# Sus scrofa Ras-related protein Rab-30 (RAB30)

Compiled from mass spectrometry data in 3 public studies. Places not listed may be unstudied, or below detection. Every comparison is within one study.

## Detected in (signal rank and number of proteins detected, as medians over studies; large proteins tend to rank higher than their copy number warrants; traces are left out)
sperm — #230 of 1300 (1 study)
pituitary gland — #3200 of 6400 (1 study)
caudate nucleus — #3500 of 5100 (1 study)